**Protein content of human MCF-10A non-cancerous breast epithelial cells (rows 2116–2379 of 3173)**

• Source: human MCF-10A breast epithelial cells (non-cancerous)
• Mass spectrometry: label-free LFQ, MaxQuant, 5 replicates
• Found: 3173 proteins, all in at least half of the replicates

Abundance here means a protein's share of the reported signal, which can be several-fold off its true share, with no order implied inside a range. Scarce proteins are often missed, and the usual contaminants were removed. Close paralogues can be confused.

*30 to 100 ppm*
• ACADSB, Short/branched chain specific acyl-CoA dehydrogenase, mitochondrial
• ACOT1/ACOT2, Acyl-coenzyme A thioesterase 1
• ACOX3, Peroxisomal acyl-coenzyme A oxidase 3
• ACTR1B, Beta-centractin
• ADAM10, Disintegrin and metalloproteinase domain-containing protein 10
• ADAM15, Disintegrin and metalloproteinase domain-containing protein 15
• ADAM9, Disintegrin and metalloproteinase domain-containing protein 9
• AGPAT5, 1-acyl-sn-glycerol-3-phosphate acyltransferase epsilon
• AKAP13, A-kinase anchor protein 13
• ANKFY1, Rabankyrin-5
• APLP2, Amyloid beta precursor like protein 2
• APOO, MICOS complex subunit MIC26
• ARFGEF1, Brefeldin A-inhibited guanine nucleotide-exchange protein 1
• ARFIP1, Arfaptin-1
• ARPP19, cAMP-regulated phosphoprotein 19
• ASCC2, Activating signal cointegrator 1 complex subunit 2
• ATAD1, Outer mitochondrial transmembrane helix translocase
• ATG3, Ubiquitin-like-conjugating enzyme ATG3
• ATL2, Atlastin-2
• ATP6V1B1, V-type proton ATPase subunit B, kidney isoform
• AZGP1, Zinc-alpha-2-glycoprotein
• BABAM1, BRISC and BRCA1-A complex member 1
• BAG3, BAG family molecular chaperone regulator 3
• BAIAP2, BAR/IMD domain-containing adapter protein 2
• BAIAP2L1, BAR/IMD domain-containing adapter protein 2-like 1
• BCKDHB, 2-oxoisovalerate dehydrogenase subunit beta, mitochondrial
• BCKDK, Branched-chain alpha-ketoacid dehydrogenase kinase
• BICD2, Protein bicaudal D homolog 2
• BOP1, Ribosome biogenesis protein BOP1
• C8orf82, UPF0598 protein C8orf82
• CARMIL1, F-actin-uncapping protein LRRC16A
• CAVIN3, Caveolae-associated protein 3
• CBX1, Chromobox protein homolog 1
• CDIPT, CDP-diacylglycerol--inositol 3-phosphatidyltransferase
• CEBPZ, CCAAT/enhancer-binding protein zeta
• CEP170, Centrosomal protein of 170 kDa
• CHCHD6, MICOS complex subunit MIC25
• CHMP4A, Charged multivesicular body protein 4a
• CHORDC1, Cysteine and histidine-rich domain-containing protein 1
• CIAO2B, Cytosolic iron-sulfur assembly component 2B
• CIRBP, Cold-inducible RNA-binding protein
• CLPX, ATP-dependent clpX-like chaperone, mitochondrial
• CNOT1, CCR4-NOT transcription complex subunit 1
• COA6, Cytochrome c oxidase assembly factor 6 homolog
• COASY, Bifunctional coenzyme A synthase
• COG4, Conserved oligomeric Golgi complex subunit 4
• COPG2, Coatomer subunit gamma-2
• CPD, Carboxypeptidase D
• CPSF1, Cleavage and polyadenylation specificity factor subunit 1
• CPSF2, Cleavage and polyadenylation specificity factor subunit 2
• CPSF7, Cleavage and polyadenylation specificity factor subunit 7
• CRAT, Carnitine O-acetyltransferase
• CSK, Tyrosine-protein kinase CSK
• CSNK2A2, Casein kinase II subunit alpha'
• CUL5, Cullin-5
• DCPS, m7GpppX diphosphatase
• DCTN3, Dynactin subunit 3
• DCTN4, Dynactin subunit 4
• DDI2, Protein DDI1 homolog 2
• DEGS1, Sphingolipid delta(4)-desaturase DES1
• DHRS1, Dehydrogenase/reductase SDR family member 1
• DHX30, ATP-dependent RNA helicase DHX30
• DNAJC10, DnaJ homolog subfamily C member 10
• DNAJC13, DnaJ homolog subfamily C member 13
• DNAJC7, DnaJ homolog subfamily C member 7
• DOCK5, Dedicator of cytokinesis protein 5
• DPP7, Dipeptidyl peptidase 2
• DPP9, Dipeptidyl peptidase 9
• DPYD, Dihydropyrimidine dehydrogenase [NADP(+)]
• DR1, Protein Dr1
• DTD1, D-aminoacyl-tRNA deacylase 1
• DUSP23, Dual specificity protein phosphatase 23
• DUSP3, Dual specificity protein phosphatase 3
• EGLN1, Egl nine homolog 1
• EIF2B3, Translation initiation factor eIF2B subunit gamma
• EMC2, ER membrane protein complex subunit 2
• EML3, Echinoderm microtubule-associated protein-like 3
• EML4, Echinoderm microtubule-associated protein-like 4
• EPN1, Epsin-1
• EPS15, Epidermal growth factor receptor substrate 15
• ERBIN, Erbin
• ETFDH, Electron transfer flavoprotein-ubiquinone oxidoreductase, mitochondrial
• FADD, FAS-associated death domain protein
• FAS, Tumor necrosis factor receptor superfamily member 6
• FERMT2, Fermitin family homolog 2
• FKBP15, FK506-binding protein 15
• FNTB, Protein farnesyltransferase subunit beta
• FXR2, RNA-binding protein FXR2
• GALNT1, Polypeptide N-acetylgalactosaminyltransferase 1
• GCLC, Glutamate--cysteine ligase catalytic subunit
• GFM1, Elongation factor G, mitochondrial
• GGH, Gamma-glutamyl hydrolase
• GGPS1, Geranylgeranyl pyrophosphate synthase
• GIGYF2, GRB10-interacting GYF protein 2
• GLB1, Beta-galactosidase
• GLRX, Glutaredoxin-1
• GMDS, GDP-mannose 4,6 dehydratase
• GNAS, Guanine nucleotide-binding protein G(s) subunit alpha isoforms short
• GOLPH3, Golgi phosphoprotein 3
• GPD1L, Glycerol-3-phosphate dehydrogenase 1-like protein
• GRB2, Growth factor receptor-bound protein 2
• HCCS, Holocytochrome c-type synthase
• HCFC1, Host cell factor 1
• HEATR1, HEAT repeat-containing protein 1
• HEXA, Beta-hexosaminidase subunit alpha
• HEXIM1, Protein HEXIM1
• HSDL2, Hydroxysteroid dehydrogenase-like protein 2
• HSPBP1, Hsp70-binding protein 1
• HTRA2, Serine protease HTRA2, mitochondrial
• IFI30, Gamma-interferon-inducible lysosomal thiol reductase
• IGF2BP3, Insulin-like growth factor 2 mRNA-binding protein 3
• ISOC2, Isochorismatase domain-containing protein 2
• IST1, IST1 homolog
• IVD, Isovaleryl-CoA dehydrogenase, mitochondrial
• IVNS1ABP, Influenza virus NS1A-binding protein
• KGD4, Alpha-ketoglutarate dehydrogenase component 4
• LACTB, Serine beta-lactamase-like protein LACTB, mitochondrial
• LEMD2, LEM domain-containing protein 2
• LRPAP1, Alpha-2-macroglobulin receptor-associated protein
• LSM5, U6 snRNA-associated Sm-like protein LSm5
• MACROH2A2, Core histone macro-H2A.2
• MAP4K4, Mitogen-activated protein kinase kinase kinase kinase 4
• MAPK3, Mitogen-activated protein kinase 3
• MCCC1, Methylcrotonoyl-CoA carboxylase subunit alpha, mitochondrial
• MCM3, DNA replication licensing factor MCM3
• ME1, NADP-dependent malic enzyme
• MECR, Enoyl-[acyl-carrier-protein] reductase, mitochondrial
• MFN2, Mitofusin-2
• MINK1, Misshapen-like kinase 1
• MMP14, Matrix metalloproteinase-14
• MPC2, Mitochondrial pyruvate carrier 2
• MRE11, Double-strand break repair protein MRE11
• MRPL28, Large ribosomal subunit protein bL28m
• MRPL49, Large ribosomal subunit protein mL49
• MRPL9, Large ribosomal subunit protein bL9m
• MRPS2, Small ribosomal subunit protein uS2m
• MRPS34, Small ribosomal subunit protein mS34
• MRPS35, Small ribosomal subunit protein mS35
• MRPS5, Small ribosomal subunit protein uS5m
• MRTO4, mRNA turnover protein 4 homolog
• MSH2, DNA mismatch repair protein Msh2
• MYO18A, Unconventional myosin-XVIIIa
• NAA50, N-alpha-acetyltransferase 50
• NCK1, SH2/SH3 adapter protein NCK1
• NDRG2, Protein NDRG2
• NDRG3, Protein NDRG3
• NDUFA7, NADH dehydrogenase [ubiquinone] 1 alpha subcomplex subunit 7
• NDUFB3, NADH dehydrogenase [ubiquinone] 1 beta subcomplex subunit 3
• NFKB2, Nuclear factor NF-kappa-B p100 subunit
• NIPSNAP2, Protein NipSnap homolog 2
• NRBP1, Nuclear receptor-binding protein
• NTMT1, N-terminal Xaa-Pro-Lys N-methyltransferase 1
• NUBP2, Cytosolic Fe-S cluster assembly factor NUBP2
• NUDCD3, NudC domain-containing protein 3
• NUP153, Nuclear pore complex protein Nup153
• NUP160, Nuclear pore complex protein Nup160
• NUP214, Nuclear pore complex protein Nup214
• NUP50, Nuclear pore complex protein Nup50
• OGT, UDP-N-acetylglucosamine--peptide N-acetylglucosaminyltransferase 110 kDa subunit
• OPTN, Optineurin
• OSGEP, tRNA N6-adenosine threonylcarbamoyltransferase
• PACSIN3, Protein kinase C and casein kinase substrate in neurons protein 3
• PALLD, Palladin
• PARVA, Alpha-parvin
• PCCB, Propionyl-CoA carboxylase beta chain, mitochondrial
• PDCD11, Protein RRP5 homolog
• PDP1, [Pyruvate dehydrogenase [acetyl-transferring]]-phosphatase 1, mitochondrial
• PDPR, Pyruvate dehydrogenase phosphatase regulatory subunit, mitochondrial
• PIGS, GPI-anchor transamidase component PIGS
• PIN4, Peptidyl-prolyl cis-trans isomerase NIMA-interacting 4
• PLD3, 5'-3' exonuclease PLD3
• PLPBP, Pyridoxal phosphate homeostasis protein
• PMM2, Phosphomannomutase 2
• PPAT, Amidophosphoribosyltransferase
• PPM1B, Protein phosphatase 1B
• PPP2R5A, Serine/threonine-protein phosphatase 2A 56 kDa regulatory subunit alpha isoform
• PPP4R1, Serine/threonine-protein phosphatase 4 regulatory subunit 1
• PPP6R3, Serine/threonine-protein phosphatase 6 regulatory subunit 3
• PRAF2, PRA1 family protein 2
• PRCP, Lysosomal Pro-X carboxypeptidase
• PRKAA1, 5'-AMP-activated protein kinase catalytic subunit alpha-1
• PRKCI, Protein kinase C iota type
• PRPF4, U4/U6 small nuclear ribonucleoprotein Prp4
• PRPF6, Pre-mRNA-processing factor 6
• PTER, N-acetyltaurine hydrolase
• PTK7, Inactive tyrosine-protein kinase 7
• PUDP, Pseudouridine-5'-phosphatase
• PYCR2, Pyrroline-5-carboxylate reductase 2
• RAB38, Ras-related protein Rab-38
• RAB8A, Ras-related protein Rab-8A
• RAB9A, Ras-related protein Rab-9A
• RABL3, Rab-like protein 3
• RALGAPB, Ral GTPase-activating protein subunit beta
• RBM26, RNA-binding protein 26
• RIDA, 2-iminobutanoate/2-iminopropanoate deaminase
• ROCK1, Rho-associated protein kinase 1
• RRM2B, Ribonucleoside-diphosphate reductase subunit M2 B
• RRP1, Ribosomal RNA processing protein 1 homolog A
• RRP9, U3 small nucleolar RNA-interacting protein 2
• SARS2, Serine--tRNA ligase, mitochondrial
• SCAMP2, Secretory carrier-associated membrane protein 2
• SCRN2, Secernin-2
• SCYL2, SCY1-like protein 2
• SDF4, 45 kDa calcium-binding protein
• SEC24B, Protein transport protein Sec24B
• SELENOF, Selenoprotein F
• SKIC2, Superkiller complex protein 2
• SKIC3, Superkiller complex protein 3
• SLC35B2, Adenosine 3'-phospho 5'-phosphosulfate transporter 1
• SLTM, SAFB-like transcription modulator
• SMC3, Structural maintenance of chromosomes protein 3
• SMNDC1, Survival of motor neuron-related-splicing factor 30
• SNX27, Sorting nexin-27
• SPAG9, C-Jun-amino-terminal kinase-interacting protein 4
• SPATS2L, SPATS2-like protein
• SPTLC2, Serine palmitoyltransferase 2
• SRP19, Signal recognition particle 19 kDa protein
• SRSF5, Serine/arginine-rich splicing factor 5
• STBD1, Starch-binding domain-containing protein 1
• STK26, Serine/threonine-protein kinase 26
• STRN3, Striatin-3
• STX6, Syntaxin-6
• STXBP3, Syntaxin-binding protein 3
• SYMPK, Symplekin
• TACO1, Translational activator of cytochrome c oxidase 1
• TAOK3, Serine/threonine-protein kinase TAO3
• TBCD, Tubulin-specific chaperone D
• TBCE, Tubulin-specific chaperone E
• TCEA1, Transcription elongation factor A protein 1
• TEX10, Testis-expressed protein 10
• TEX264, Testis-expressed protein 264
• THEM6, Protein THEM6
• THOC3, THO complex subunit 3
• TLE3, Transducin-like enhancer protein 3
• TMEM167A, Protein kish-A
• TMX2, Thioredoxin-related transmembrane protein 2
• TMX4, Thioredoxin-related transmembrane protein 4
• TNPO3, Transportin-3
• TRA2A, Transformer-2 protein homolog alpha
• TRAM1, Translocating chain-associated membrane protein 1
• TRIP11, Thyroid receptor-interacting protein 11
• TRNT1, CCA tRNA nucleotidyltransferase 1, mitochondrial
• TSG101, Tumor susceptibility gene 101 protein
• TSTD1, Thiosulfate:glutathione sulfurtransferase
• UBA5, Ubiquitin-like modifier-activating enzyme 5
• UBAP2, Ubiquitin-associated protein 2
• UBE2O, (E3-independent) E2 ubiquitin-conjugating enzyme
• UBE3C, Ubiquitin-protein ligase E3C
• UBXN6, UBX domain-containing protein 6
• UBXN7, UBX domain-containing protein 7
• USP10, Ubiquitin carboxyl-terminal hydrolase 10
• USP24, Ubiquitin carboxyl-terminal hydrolase 24
• UTP18, U3 small nucleolar RNA-associated protein 18 homolog
• VKORC1L1, Vitamin K epoxide reductase complex subunit 1-like protein 1
• WASHC2A, WASH complex subunit 2A
• WASL, Actin nucleation-promoting factor WASL
• WBP11, WW domain-binding protein 11
• WDR43, WD repeat-containing protein 43
• WDR44, WD repeat-containing protein 44
• YTHDF2, YTH domain-containing family protein 2
• YTHDF3, YTH domain-containing family protein 3
• ZC3H15, Zinc finger CCCH domain-containing protein 15
• ZFR, Zinc finger RNA-binding protein
• ZW10, Centromere/kinetochore protein zw10 homolog